Title: wu:fi17d03 Uncharacterized protein isoform X2 in Danio rerio [F1Q7C3]

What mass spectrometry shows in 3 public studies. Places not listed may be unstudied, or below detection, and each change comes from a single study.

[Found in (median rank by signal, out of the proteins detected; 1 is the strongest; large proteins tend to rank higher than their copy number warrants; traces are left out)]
larva: no. 2500 of 6000 (1 study)
sperm: no. 2400 of 4700 (1 study)
larval trunk: no. 3100 of 5700 (1 study)